# Homo sapiens ATF1 (Cyclic AMP-dependent transcription factor ATF-1)

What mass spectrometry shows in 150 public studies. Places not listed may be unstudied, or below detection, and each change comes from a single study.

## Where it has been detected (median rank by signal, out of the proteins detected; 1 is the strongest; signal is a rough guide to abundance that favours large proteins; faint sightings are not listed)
* Mast97 cells | no. 1000 of 8700 (1 study)
* MAST109 cells | no. 1100 of 8700 (1 study)
* KCNR cells | no. 1100 of 8700 (1 study)
* tumor interstitial fluid | no. 690 of 2200 (1 study)
* melanoma tumor | no. 870 of 2700 (1 study)
* Panc-1 cells | no. 1600 of 7000 (2 studies, 1400 to 1800)
* trophectoderm-like cells | no. 1900 of 8600 (1 study)
* T-REx-293 cells | no. 2100 of 8900 (1 study)
* MV4-11 cells | no. 2000 of 7700 (2 studies, 1200 to 2800)
* OVCAR-3 cells | no. 2200 of 8700 (2 studies, 2100 to 2400)
* A2780 cells | no. 2100 of 7600 (2 studies, 2000 to 2200)
* A431/CCKBR cells | no. 1400 of 3500 (1 study)
* K562 cells | no. 2100 of 7500 (7 studies, 1400 to 5000)
* RKO cells | no. 2100 of 7000 (3 studies, 1800 to 3500)
* vertebra | no. 1900 of 5700 (1 study)
* HEL92.1.7 cells | no. 1900 of 5800 (1 study)
* SEM cells | no. 2500 of 8100 (1 study)
* HMy2.C1R cells | no. 2400 of 7700 (1 study)
* PEO1 cells | no. 2200 of 6300 (1 study)
* SQ20B cells | no. 1600 of 3200 (1 study)
* AC16 cells (Homo sapiens with Severe acute respiratory syndrome coronavirus 2) | no. 1900 of 4400 (1 study)
* SK-N-SH cells (Homo sapiens with Severe acute respiratory syndrome coronavirus 2) | no. 1900 of 4600 (1 study)
* MCF10A cells | no. 2700 of 8300 (2 studies, 1600 to 3800)
* embryoid bodies | no. 2600 of 7200 (1 study)
* DAOY cells | no. 2500 of 7000 (1 study)
* OV81.2 cells | no. 2600 of 7200 (1 study)
* SIG-M5 cells | no. 2400 of 5800 (1 study)
* MOLM-13 cells | no. 2700 of 7600 (2 studies, 2600 to 2900)
* SeAx cells | no. 1800 of 3500 (1 study)
* HSMM-C3 cells | no. 2000 of 4100 (1 study)
* OCI-AML2 cells | no. 2500 of 6100 (1 study)
* SET-2 cells | no. 2500 of 5900 (1 study)
* skull | no. 2300 of 5100 (1 study)
* RD cells | no. 2900 of 7700 (2 studies, 2800 to 3000)
* SCC61 cells | no. 1900 of 3300 (1 study)
* A431 cells | no. 3000 of 8000 (2 studies, 790 to 5100)
* HepG2 cells | no. 3000 of 7700 (4 studies, 1800 to 5000)
* gastric cancer cell lines | no. 2900 of 7500 (1 study)
* melanoma | no. 2400 of 4800 (1 study)
* HK-2 cells (Homo sapiens with Severe acute respiratory syndrome coronavirus 2) | no. 2300 of 4300 (1 study)
* lymphoma cell lines | no. 3300 of 9100 (1 study)
* RS4;11 cells | no. 2600 of 5800 (1 study)
* Calu-3 cells (Homo sapiens with Severe acute respiratory syndrome coronavirus 2) | no. 3000 of 7400 (1 study)
* LM2 cells | no. 3000 of 7400 (1 study)
* MM6 cells | no. 2700 of 5900 (1 study)
* H9 embryonic stem cells | no. 2400 of 4600 (1 study)
* IMR-90 cells | no. 3100 of 8100 (1 study)
* KMS-34 cells | no. 2400 of 4700 (1 study)
* T-ALL cells | no. 3100 of 7500 (1 study)
* Ishikawa cells | no. 2900 of 6800 (1 study)
* SH-SY5Y cells | no. 3500 of 9400 (4 studies, 1100 to 6400)
* UT-7 cells | no. 2800 of 5900 (1 study)
* CD34+ hematopoietic stem/progenitor cells | no. 3000 of 7000 (1 study)
* PSN1 cells | no. 3400 of 8900 (1 study)
* EOL-1 cells | no. 2800 of 5900 (1 study)
* PL-21 cells | no. 2800 of 5700 (1 study)
* OKF6/TERT1 cells | no. 2400 of 4100 (1 study)
* OCI-AML5 cells | no. 2800 of 5900 (1 study)
* NB4 cells | no. 2900 of 6000 (1 study)
* HT-29 cells | no. 3400 of 8300 (4 studies, 2100 to 3700)
* pelvis | no. 2800 of 5400 (1 study)
* RPMI 8226 cells | no. 2600 of 4900 (1 study)
* A549 cells | no. 3500 of 8600 (4 studies, 2700 to 5700)
* vertebra bone marrow | no. 2800 of 5400 (1 study)
* SW480 and SW620 cells | no. 2300 of 3700 (1 study)
* SD-1 cells | no. 2900 of 5700 (1 study)
* KG-1a cells | no. 3000 of 6000 (1 study)
* mesenchymal stem cells | no. 3300 of 6900 (2 studies, 3000 to 3500)
* pelvis bone marrow | no. 2900 of 5500 (1 study)
* MM.1S cells | no. 3000 of 5900 (3 studies, 2600 to 4100)
* U-937 cells | no. 3100 of 6100 (2 studies, 3000 to 3100)
* Mono-Mac-6 cells | no. 3000 of 6000 (1 study)
* JSQ-3 cells | no. 2300 of 3300 (1 study)
* ME-1 cells | no. 3000 of 5800 (1 study)
* SW480 cells | no. 3400 of 7400 (4 studies, 2000 to 4300)
* U1 cells (Homo sapiens with Human immunodeficiency virus 1) | no. 3200 of 6400 (1 study)
* OV231 cells | no. 3400 of 7200 (1 study)
* CHME3 cells | no. 2500 of 3800 (1 study)
* HEK293T cells | no. 3500 of 7000 (8 studies, middle half 2800 to 4700)
* embryonic stem cells | no. 4000 of 8900 (3 studies, 3500 to 5800)
* PLB-985 cells | no. 3300 of 5900 (1 study)
* KM12 cells | no. 3500 of 6700 (1 study)
* SKM-1 cells | no. 3300 of 6000 (1 study)
* LPS141 cells | no. 3900 of 8200 (1 study)
* T47D cells | no. 3600 of 6900 (1 study)
* UM-UC-3 cells | no. 3100 of 5200 (1 study)
* PC-3 cells | no. 3700 of 7000 (2 studies, 3600 to 3700)
* THP-1 cells | no. 3400 of 6100 (2 studies, 2800 to 4100)
* prostate cancer cells | no. 4300 of 9600 (1 study)
* Kasumi-1 cells | no. 3400 of 5900 (1 study)
* MDA-MB-231 cells | no. 3600 of 6700 (6 studies, 2400 to 5800)
* SW620 cells | no. 3700 of 6800 (3 studies, 1900 to 4100)
* lung adenocarcinoma cells | no. 3800 of 7100 (2 studies, 3700 to 3800)
* HEL cells | no. 3300 of 5500 (1 study)
* KG-1 cells | no. 3500 of 6000 (1 study)
* BT-549 cells | no. 3800 of 7000 (1 study)
* foreskin fibroblasts | no. 3900 of 7200 (1 study)
* OVCAR-8 cells | no. 3700 of 6600 (1 study)
* TIG-3 cells | no. 3800 of 6700 (1 study)
* A375 cells | no. 4100 of 8000 (5 studies, 2900 to 4300)
* HCT116 cells | no. 4100 of 7600 (8 studies, middle half 3300 to 4900)
* pericytes (Homo sapiens with Severe acute respiratory syndrome coronavirus 2) | no. 3800 of 6500 (1 study)
* A549 cells (Homo sapiens with Influenza A virus) | no. 4500 of 8800 (2 studies, 3900 to 5100)
* MD55A3 cells | no. 4300 of 7700 (1 study)
* pericytes (Homo sapiens with Human immunodeficiency virus 1 with Severe acute respiratory syndrome coronavirus 2) | no. 4000 of 6500 (1 study)
* HL-60 cells | no. 3800 of 5700 (1 study)
* colon organoids | no. 4100 of 6800 (1 study)
* SUM159PT cells | no. 4100 of 6800 (2 studies, 3600 to 4600)
* AC16 cells | no. 4100 of 6500 (2 studies, 3900 to 4300)
* MOLT-4 cells | no. 4000 of 6100 (1 study)
* EBC-1 cells | no. 4500 of 7100 (1 study)
* LS174T cells | no. 4200 of 6000 (1 study)
* pericytes | no. 4400 of 6500 (1 study)
* KM12C cells | no. 4500 of 6800 (1 study)
* Huh7 cells | no. 4900 of 7900 (2 studies, 4500 to 5300)
* pancreatic neuroendocrine neoplasm | no. 4600 of 7000 (1 study)
* AsPC-1 cells | no. 4500 of 6700 (1 study)
* renal proximal tubular epithelial cells | no. 4500 of 6400 (1 study)
* HT-1080 cells | no. 5300 of 8900 (1 study)
* NCI-H929 cells | no. 5300 of 8500 (1 study)
* metastatic pancreatic ductal adenocarcinoma tumor | no. 4800 of 7000 (1 study)
* SK-MEL-147 cells | no. 5200 of 8000 (1 study)
* HAP1 cells | no. 4900 of 7100 (1 study)
* ARPE-19 cells | no. 5400 of 8300 (1 study)
* MDA-MB-468 cells | no. 5600 of 8800 (2 studies, 3900 to 7300)
* SU.86.86 cells | no. 5300 of 7900 (1 study)
* Huh7 cells (Homo sapiens with Severe acute respiratory syndrome coronavirus 2) | no. 5200 of 7600 (1 study)
* JJN-3 cells | no. 5600 of 8400 (1 study)
* OCI-Ly1 cells | no. 5400 of 7900 (1 study)
* LS180 cells | no. 6500 of 11000 (1 study)

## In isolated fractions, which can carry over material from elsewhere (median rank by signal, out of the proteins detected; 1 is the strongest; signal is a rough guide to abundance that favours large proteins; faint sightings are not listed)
* SU-DHL-5 cells, chromatin | no. 760 of 3400 (1 study)
* engineered vascular tissue, soluble extract | no. 1700 of 8100 (1 study)

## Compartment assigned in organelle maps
* nucleus | NCI-H1568 cells, NCI-H1975 cells, NCI-H2009 cells, NCI-H727 cells, HEK293 cells
* nucleosol | HCC827 cells, MCF7 cells, NCI-H322 cells

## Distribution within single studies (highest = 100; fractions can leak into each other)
* haematopoietic and lymphoid cancer cell lines 100, prostate cancer cell lines 82, esophagus cancer cell lines 59, stomach cancer cell lines 59, down to thyroid cancer cells 19
* LCC2 cells 100, MCF7 cells 92, HCC1937 cells 63, HCC1569 cells 61, down to SK-BR-3 cells 38
* embryoid bodies 100, induced pluripotent stem cells 87, foreskin fibroblasts 56
* HEL92.1.7 cells 100, SIG-M5 cells 72, OCI-AML2 cells 68, SET-2 cells 66, down to OCI-AML3 cells 14
* PH5CH hepatocytes 100, HLE cells 94, Hep3B cells 75, SNU-387 cells 62, down to SNU-182 cells 14
* LPS141 cells 100, K562 cells 52, A431 cells 47, SK-MEL-147 cells 42, down to NCI-H2030 cells 20
* PH5CH cells 100, HLE cells 95, PH5CM-LTb1 cells 91, PH5CH-LTm cells 90, down to SNU-182 cells 15
* fractions of neural stem cells: nucleus 100, whole 33, cytosol 13

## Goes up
* human A549 cells | influenza A virus infection (18 h) vs mock | 2.1-fold (n=3)
* human HMC3 microglial cells | narciclasine (24 h) vs DMSO | 1.6-fold (n=3)
* human K029A melanoma cells | chronic BRAF-inhibitor resistant vs parental, both DMSO-treated | 1.8-fold (n=3)
* early-stage non-small cell lung cancer tumours | large cell neuroendocrine carcinoma vs adenocarcinoma | 1.6-fold (n=10)
* human MCF7 breast cancer cells | long-term estrogen-deprived (LTED) vs parental, both serum-starved and unstimulated | 1.9-fold (n=3)
* human SW620 colorectal adenocarcinoma cells vs human SW480 colorectal adenocarcinoma cells | SW620 vs SW480 cells | 1.6-fold (n=3)

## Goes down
* primary B cells isolated from human peripheral blood and cultured | EBV infection (4 days) vs uninfected | 2-fold (n=3)
* primary B cells isolated from human peripheral blood and cultured | EBV infection (7 days) vs uninfected | 1.8-fold (n=3)
* primary B cells isolated from human peripheral blood and cultured | EBV infection (14 days) vs uninfected | 2-fold (n=3)
* primary B cells isolated from human peripheral blood and cultured | EBV infection (28 days) vs uninfected | 2.3-fold (n=3)
* human HL-60 acute myeloid leukemia cells | venetoclax-azacitidine resistant subline vs parental | 6.4-fold (n=4)
* human induced pluripotent stem cells 201B7 vs human dermal fibroblasts HDF1388 in culture | iPSC 201B7 vs parental dermal fibroblasts | 2.8-fold (n=3)
* human iPSC-derived endothelial cells vs human induced pluripotent stem cells | iPSC-derived endothelial cells (day 21) vs undifferentiated iPSCs | 2.6-fold (n=3)
* human K029A melanoma cells | pitavastatin (24 h) vs DMSO, in BRAF-inhibitor resistant cells | 1.3-fold (n=3)
* human MCF10A cells | TGF-β1 (10 days) vs untreated | 1.9-fold (n=2)
* human MDA-MB-231 breast cancer cells | palbociclib (7 days) vs DMSO, in serum-containing medium | 3.5-fold (n=2)
* human MDA-MB-231 breast cancer cells | palbociclib (7 days) vs DMSO, serum-free medium for the last 24 h | 2.9-fold (n=3)
* human RPE1 cells arrested in G1 with palbociclib | palbociclib 6 days vs 2 days | 1.4-fold (n=3)
* human RPE1 cells arrested in G1 with palbociclib | palbociclib alone (enlarged) vs palbociclib plus Torin1 for 6 days | 1.5-fold (n=3)
* human RPE1 cells arrested in G1 with palbociclib | enlarged cells vs contact-inhibited cells, both in palbociclib for 6 days | 1.4-fold (n=3)
* human naive pluripotent stem cells differentiated in 2D culture toward trophectoderm | 2% DMSO vs N2B27 medium without DMSO | 1.8-fold
* human U937 promonocytic cells | DON plus prostratin vs untreated | 1.4-fold (n=3)

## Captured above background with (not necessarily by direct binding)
* APEX proximity-labelling streptavidin pull-downs from human HEK293 cells expressing mu-opioid receptor | EYA4-APEX vs cytosolic APEX | 14-fold (n=3)
* streptavidin pull-downs from human HEK-293 cells expressing AP-ubiquitin and BirA constructs | BirA-RAD18 vs BirA control, both UV-exposed with biotin | 2.8-fold (n=3)
* GlcNAz click-chemistry pull-downs from human HEK293T cells | GlcNAz labeling vs no GlcNAz | 10-fold (n=3)
* anti-Flag BAR pull-downs from human MCF7-Tet-Off cells with inducible ERα-Flag | ERα-Flag BAR without doxycycline vs with doxycycline (ERα-Flag silenced) | 17-fold (n=3)
* BAR pull-downs from human MCF7 cells | ERα BAR vs no-primary-antibody control | quantified only in ERα BAR (n=3)
* neutravidin pull-downs of biotinylated proteins from human NB4 cells expressing BirA ligase | C/EBPα p42-BirA vs BirA alone | 3.5-fold (n=8)

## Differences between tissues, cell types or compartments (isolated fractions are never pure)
* Homo sapiens CD4+ T cells | nucleus vs cytosol, resting cells | 3.2-fold higher (n=3)
* Homo sapiens | fibroblasts vs iPSCs | 1.5-fold lower (n=3)
* Homo sapiens | HepG2 cells vs PH5CH hepatocytes | 2.4-fold lower (n=3)
* human neural stem cells | nucleus vs whole cell input | 2.6-fold higher (n=4)
* human neural stem cells | nucleus vs cytosol | 7.1-fold higher (n=4)
* Homo sapiens | PC3 vs 22RV1 cells, both vehicle controls in full medium | 3.1-fold lower (n=2)

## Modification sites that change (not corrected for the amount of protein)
* S198 phosphorylation (P18846): human cardiac myocytes (HCM) in culture | 10% serum (10 min) vs untreated | 2.3-fold higher (n=4)
* S198 phosphorylation (P18846): human HaCaT cells | 10% serum (10 min) vs untreated | 1.6-fold higher (n=4)
* S198 phosphorylation (P18846): human RPE1 epithelial cells | DYRK1B-SFB overexpression (doxycycline, 36 h) vs DYRK1B control line | 1.4-fold higher (n=2)
* S198 phosphorylation (P18846): human SW-480 colorectal adenocarcinoma cells | LB-100 (4 µM, 12 h) vs untreated | 1.7-fold higher (n=4)
* S72 phosphorylation (P18846): human HaCaT cells | 10% serum (10 min) vs untreated | 4-fold higher (n=4)
* S72 phosphorylation (P18846): human PANC-1 pancreatic carcinoma cells | vvDD-IL2 vaccinia virus infection vs mock | 2.4-fold higher (n=4)
* S72 phosphorylation (P18846): human SU-DHL-4 cells | additional 10% serum (10 min) vs untreated | 2-fold higher (n=4)